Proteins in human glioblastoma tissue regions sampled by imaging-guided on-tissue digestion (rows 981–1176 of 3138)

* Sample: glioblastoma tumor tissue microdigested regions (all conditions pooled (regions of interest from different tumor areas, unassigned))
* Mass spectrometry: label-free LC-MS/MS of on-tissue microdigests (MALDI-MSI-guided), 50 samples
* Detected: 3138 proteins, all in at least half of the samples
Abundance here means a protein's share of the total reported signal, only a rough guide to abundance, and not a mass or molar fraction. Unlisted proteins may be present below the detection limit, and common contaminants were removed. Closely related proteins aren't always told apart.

Collagen alpha-1(VI) chain (COL6A1): 88 ppm; Apoptosis inhibitor 5 (API5): 88 ppm; Electrogenic aspartate/glutamate antiporter SLC25A12, mitochondrial (SLC25A12): 88 ppm; Protein lin-7 homolog C (LIN7C): 88 ppm; DnaJ homolog subfamily A member 1 (DNAJA1): 88 ppm; Endoplasmic reticulum resident protein 44 (ERP44): 88 ppm; Protein unc-45 homolog A (UNC45A): 88 ppm; Kelch repeat and BTB domain-containing protein 11 (KBTBD11): 88 ppm; Unconventional myosin-XVIIIa (MYO18A): 87 ppm; Elongin-C (ELOC): 87 ppm; Acylphosphatase-2 (ACYP2): 87 ppm; Double-stranded RNA-specific adenosine deaminase (ADAR): 87 ppm; Glia maturation factor beta (GMFB): 87 ppm; Nuclear transport factor 2 (NUTF2): 87 ppm; Thyroid hormone receptor-associated protein 3 (THRAP3): 87 ppm; Apoptosis-inducing factor 1, mitochondrial (AIFM1): 87 ppm; Endonuclease domain-containing 1 protein (ENDOD1): 86 ppm; Lipoma-preferred partner (LPP): 86 ppm.
RNA-binding protein Raly (RALY): 86 ppm; NADH dehydrogenase [ubiquinone] flavoprotein 1, mitochondrial (NDUFV1): 86 ppm; Nuclear migration protein nudC (NUDC): 86 ppm; Kinesin heavy chain isoform 5C (KIF5C): 86 ppm; Vitamin D-binding protein (GC): 86 ppm; Constitutive coactivator of PPAR-gamma-like protein 1 (FAM120A): 86 ppm; Large ribosomal subunit protein eL36 (RPL36): 86 ppm; Hypoxanthine-guanine phosphoribosyltransferase (HPRT1): 86 ppm; Serine hydroxymethyltransferase, mitochondrial (SHMT2): 86 ppm; Dual specificity mitogen-activated protein kinase kinase 2 (MAP2K2): 86 ppm; Gamma-synuclein (SNCG): 86 ppm; Eukaryotic peptide chain release factor subunit 1 (ETF1): 85 ppm; 26S proteasome non-ATPase regulatory subunit 12 (PSMD12): 85 ppm; Far upstream element-binding protein 1 (FUBP1): 85 ppm; Eukaryotic peptide chain release factor GTP-binding subunit ERF3A (GSPT1): 85 ppm; Growth factor receptor-bound protein 2 (GRB2): 85 ppm; Glucose-6-phosphate 1-dehydrogenase (G6PD): 84 ppm; Palladin (PALLD): 84 ppm.
Inosine-5'-monophosphate dehydrogenase 2 (IMPDH2): 84 ppm; Cytochrome c oxidase subunit 7A2, mitochondrial (COX7A2): 84 ppm; Agrin (AGRN): 84 ppm; Transferrin receptor protein 1 (TFRC): 84 ppm; Amine oxidase [flavin-containing] A (MAOA): 84 ppm; Monocarboxylate transporter 1 (SLC16A1): 84 ppm; Tumor protein D52 (TPD52): 84 ppm; IST1 homolog (IST1): 84 ppm; Tubulin beta-6 chain (TUBB6): 83 ppm; NADH dehydrogenase [ubiquinone] iron-sulfur protein 4, mitochondrial (NDUFS4): 83 ppm; NADH dehydrogenase [ubiquinone] 1 alpha subcomplex subunit 9, mitochondrial (NDUFA9): 83 ppm; Adenosylhomocysteinase 3 (AHCYL2): 83 ppm; Ornithine aminotransferase, mitochondrial (OAT): 83 ppm; Pyridoxal kinase (PDXK): 83 ppm; Eukaryotic translation initiation factor 3 subunit G (EIF3G): 83 ppm; Glutathione S-transferase Mu 3 (GSTM3): 83 ppm; AP-1 complex subunit mu-1 (AP1M1): 83 ppm; Tight junction protein 2 (TJP2): 82 ppm.
Dehydrogenase/reductase SDR family member 6 (BDH2): 82 ppm; V-type proton ATPase subunit d 1 (ATP6V0D1): 82 ppm; NADH dehydrogenase [ubiquinone] flavoprotein 2, mitochondrial (NDUFV2): 82 ppm; COP9 signalosome complex subunit 5 (COPS5): 82 ppm; Unconventional myosin-Va (MYO5A): 82 ppm; COP9 signalosome complex subunit 4 (COPS4): 82 ppm; Transformer-2 protein homolog beta (TRA2B): 82 ppm; WASH complex subunit 5 (WASHC5): 82 ppm; SH3 and PX domain-containing protein 2B (SH3PXD2B): 82 ppm; Synaptopodin (SYNPO): 82 ppm; Ubiquilin-1 (UBQLN1): 82 ppm; Splicing factor 3B subunit 2 (SF3B2): 82 ppm; Band 3 anion transport protein (SLC4A1): 82 ppm; Ubiquitin-fold modifier 1 (UFM1): 81 ppm; Methionine--tRNA ligase, cytoplasmic (MARS1): 81 ppm; Histidine-rich glycoprotein (HRG): 81 ppm; Myelin expression factor 2 (MYEF2): 81 ppm; Serine/arginine-rich splicing factor 2 (SRSF2): 81 ppm.
Adapter molecule crk (CRK): 81 ppm; NADH dehydrogenase [ubiquinone] 1 beta subcomplex subunit 9 (NDUFB9): 80 ppm; 26S proteasome non-ATPase regulatory subunit 13 (PSMD13): 80 ppm; Very-long-chain enoyl-CoA reductase (TECR): 80 ppm; Glutathione reductase, mitochondrial (GSR): 80 ppm; Prefoldin subunit 6 (PFDN6): 80 ppm; Actin-related protein 2/3 complex subunit 5-like protein (ARPC5L): 80 ppm; Splicing factor 3A subunit 1 (SF3A1): 80 ppm; Activated RNA polymerase II transcriptional coactivator p15 (SUB1): 80 ppm; PDZ and LIM domain protein 3 (PDLIM3): 79 ppm; Abl interactor 2 (ABI2): 79 ppm; Alpha-2-HS-glycoprotein (AHSG): 79 ppm; FERM, ARHGEF and pleckstrin domain-containing protein 1 (FARP1): 79 ppm; Proline-rich transmembrane protein 2 (PRRT2): 79 ppm; Sorbitol dehydrogenase (SORD): 79 ppm; NADH dehydrogenase [ubiquinone] iron-sulfur protein 5 (NDUFS5): 79 ppm; Calcium/calmodulin-dependent protein kinase type II subunit beta (CAMK2B): 79 ppm; DNA damage-binding protein 1 (DDB1): 79 ppm.
Epsin-1 (EPN1): 79 ppm; Arginine--tRNA ligase, cytoplasmic (RARS1): 79 ppm; Rho-associated protein kinase 2 (ROCK2): 78 ppm; High mobility group protein B2 (HMGB2): 78 ppm; Cell division cycle 5-like protein (CDC5L): 78 ppm; Eukaryotic translation initiation factor 2 subunit 3 (EIF2S3/EIF2S3B): 78 ppm; NADH dehydrogenase [ubiquinone] 1 alpha subcomplex subunit 10, mitochondrial (NDUFA10): 78 ppm; Probable serine carboxypeptidase CPVL (CPVL): 78 ppm; Eukaryotic translation initiation factor 3 subunit J (EIF3J): 78 ppm; Inositol monophosphatase 1 (IMPA1): 78 ppm; Cullin-4B (CUL4B): 78 ppm; Ras GTPase-activating-like protein IQGAP2 (IQGAP2): 78 ppm; ARF GTPase-activating protein GIT1 (GIT1): 78 ppm; Dual specificity protein phosphatase 3 (DUSP3): 78 ppm; Serine/arginine-rich splicing factor 6 (SRSF6): 78 ppm; NAD kinase 2, mitochondrial (NADK2): 78 ppm; 3-hydroxyisobutyrate dehydrogenase, mitochondrial (HIBADH): 78 ppm; N-acetylneuraminate-9-phosphate synthase (NANS): 77 ppm.
Protein SGT1 homolog (SUGT1): 77 ppm; Transgelin-3 (TAGLN3): 77 ppm; Guanylate-binding protein 1 (GBP1): 77 ppm; Pigment epithelium-derived factor (SERPINF1): 77 ppm; Peptidyl-prolyl cis-trans isomerase FKBP1A (FKBP1A): 77 ppm; Bcl-2-associated transcription factor 1 (BCLAF1): 77 ppm; cAMP-dependent protein kinase type I-alpha regulatory subunit (PRKAR1A): 77 ppm; Eukaryotic translation initiation factor 4 gamma 2 (EIF4G2): 77 ppm; Caprin-1 (CAPRIN1): 77 ppm; Interferon-inducible double-stranded RNA-dependent protein kinase activator A (PRKRA): 77 ppm; Lysosomal alpha-glucosidase (GAA): 76 ppm; Ermin (ERMN): 76 ppm; Filamin-B (FLNB): 76 ppm; Succinate--CoA ligase [ADP/GDP-forming] subunit alpha, mitochondrial (SUCLG1): 76 ppm; Casein kinase II subunit alpha (CSNK2A1/CSNK2A3): 76 ppm; Cytochrome b-c1 complex subunit 8 (UQCRQ): 76 ppm; MARCKS-related protein (MARCKSL1): 76 ppm; Enoyl-CoA delta isomerase 2 (ECI2): 76 ppm.
Aspartyl/asparaginyl beta-hydroxylase (ASPH): 76 ppm; Periostin (POSTN): 76 ppm; Raftlin (RFTN1): 75 ppm; AP2-associated protein kinase 1 (AAK1): 75 ppm; Ragulator complex protein LAMTOR3 (LAMTOR3): 75 ppm; Neural cell adhesion molecule L1-like protein (CHL1): 75 ppm; Sorting nexin-6 (SNX6): 75 ppm; Protein transport protein Sec31A (SEC31A): 75 ppm; Myoferlin (MYOF): 75 ppm; Large ribosomal subunit protein eL19 (RPL19): 75 ppm; Osteopontin (SPP1): 75 ppm; Glutathione synthetase (GSS): 75 ppm; UV excision repair protein RAD23 homolog B (RAD23B): 74 ppm; Protein DEK (DEK): 74 ppm; RNA-binding protein EWS (EWSR1): 74 ppm; Aminopeptidase B (RNPEP): 74 ppm; Charged multivesicular body protein 4b (CHMP4B): 74 ppm; Serine/threonine-protein phosphatase 2A catalytic subunit alpha isoform (PPP2CA/PPP2CB): 74 ppm.
SAP domain-containing ribonucleoprotein (SARNP): 74 ppm; Vacuolar protein sorting-associated protein 29 (VPS29): 74 ppm; C-terminal-binding protein 1 (CTBP1): 74 ppm; Coatomer subunit delta (ARCN1): 74 ppm; Solute carrier family 12 member 2 (SLC12A2): 74 ppm; CXXC motif containing zinc binding protein (CZIB): 73 ppm; Serine-threonine kinase receptor-associated protein (STRAP): 73 ppm; COP9 signalosome complex subunit 6 (COPS6): 73 ppm; ATP-dependent (S)-NAD(P)H-hydrate dehydratase (NAXD): 73 ppm; SUMO-activating enzyme subunit 2 (UBA2): 73 ppm; CB1 cannabinoid receptor-interacting protein 1 (CNRIP1): 73 ppm; 1,4-alpha-glucan-branching enzyme (GBE1): 73 ppm; Ganglioside-induced differentiation-associated protein 1 (GDAP1): 73 ppm; Proteasome subunit beta type-4 (PSMB4): 73 ppm; Palmitoyl-protein thioesterase ABHD10, mitochondrial (ABHD10): 73 ppm; Oxysterol-binding protein 1 (OSBP): 72 ppm; Endophilin-B1 (SH3GLB1): 72 ppm; Endothelial differentiation-related factor 1 (EDF1): 72 ppm.
Activator of 90 kDa heat shock protein ATPase homolog 1 (AHSA1): 72 ppm; Biglycan (BGN): 72 ppm; Serine protease HTRA2, mitochondrial (HTRA2): 72 ppm; Regulator of microtubule dynamics protein 3 (RMDN3): 72 ppm; Heme oxygenase 2 (HMOX2): 72 ppm; Pre-mRNA-processing factor 19 (PRPF19): 72 ppm; Peroxisomal acyl-coenzyme A oxidase 1 (ACOX1): 72 ppm; 3-hydroxyisobutyryl-CoA hydrolase, mitochondrial (HIBCH): 72 ppm; Cytoplasmic FMR1-interacting protein 1 (CYFIP1): 72 ppm; Succinate dehydrogenase [ubiquinone] flavoprotein subunit, mitochondrial (SDHA): 72 ppm; Histone H1.0 (H1-0): 71 ppm; Secretory carrier-associated membrane protein 3 (SCAMP3): 71 ppm; Large ribosomal subunit protein bL12m (MRPL12): 71 ppm; Coatomer subunit gamma-1 (COPG1): 71 ppm; Complement factor H (CFH): 71 ppm; NADH dehydrogenase [ubiquinone] 1 alpha subcomplex subunit 2 (NDUFA2): 71 ppm; Golgi-associated plant pathogenesis-related protein 1 (GLIPR2): 71 ppm; U1 small nuclear ribonucleoprotein 70 kDa (SNRNP70): 71 ppm.
Atlastin-3 (ATL3): 71 ppm; Eukaryotic translation initiation factor 3 subunit F (EIF3F): 71 ppm; Tensin-1 (TNS1): 71 ppm; Eukaryotic translation initiation factor 3 subunit C (EIF3C/EIF3CL): 70 ppm; Oxidation resistance protein 1 (OXR1): 70 ppm; Alpha-2-macroglobulin receptor-associated protein (LRPAP1): 70 ppm; Acyl-coenzyme A thioesterase 1 (ACOT1/ACOT2): 70 ppm; V-type proton ATPase subunit C 1 (ATP6V1C1): 70 ppm; Inter-alpha-trypsin inhibitor heavy chain H3 (ITIH3): 70 ppm; SRA stem-loop-interacting RNA-binding protein, mitochondrial (SLIRP): 70 ppm; Eukaryotic translation initiation factor 3 subunit B (EIF3B): 70 ppm; Carnitine O-acetyltransferase (CRAT): 70 ppm; Eukaryotic translation initiation factor 2 subunit 2 (EIF2S2): 70 ppm; Nidogen-2 (NID2): 70 ppm; Endophilin-B2 (SH3GLB2): 70 ppm; Cysteine and glycine-rich protein 2 (CSRP2): 70 ppm.